== AIMP2, Aminoacyl tRNA synthase complex-interacting multifunctional protein 2, Sus scrofa ==

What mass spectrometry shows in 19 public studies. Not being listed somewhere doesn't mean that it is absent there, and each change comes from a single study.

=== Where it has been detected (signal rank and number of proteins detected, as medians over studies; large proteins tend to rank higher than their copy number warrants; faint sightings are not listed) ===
- IPEC-J2 cells	rank 560 of 2000 (1 study)
- IPEC-J2 cells (Sus scrofa with Salmonella enterica)	rank 570 of 2100 (1 study)
- distal colon	rank 840 of 3200 (1 study)
- liver	rank 1200 of 5600 (1 study)
- pancreatic ductal organoids	rank 1500 of 8300 (1 study)
- duodenum	rank 1100 of 3500 (1 study)
- cecum	rank 1200 of 3500 (1 study)
- left atrium	rank 1600 of 5200 (1 study)
- stomach pylorus	rank 1200 of 3000 (1 study)
- pancreas	rank 1800 of 6500 (2 studies, 1700 to 1900)
- right atrium	rank 1800 of 5200 (1 study)
- right ventricle	rank 1900 of 5000 (1 study)
- airway leukocytes	rank 1300 of 2400 (1 study)
- left ventricle	rank 1900 of 5000 (1 study)
- proximal colon	rank 1600 of 3500 (1 study)
- ileum	rank 1600 of 3300 (1 study)
- artery	rank 1300 of 2100 (1 study)
- heart left ventricle	rank 1700 of 3500 (1 study)
- skeletal muscle	rank 1600 of 3000 (1 study)
- lung lower lobe	rank 1800 of 3200 (1 study)
- lung	rank 2200 of 4600 (1 study)
- granulosa cells	rank 2100 of 4300 (1 study)
- longissimus dorsi muscle	rank 2500 of 5100 (1 study)
- lung upper lobe	rank 1900 of 2900 (1 study)
- peripheral blood mononuclear cells	rank 1900 of 2800 (1 study)
- lung	rank 2400 of 4200 (2 studies, 1500 to 3400)
- pituitary gland	rank 3300 of 6400 (1 study)
- cerebral cortex	rank 2900 of 4600 (1 study)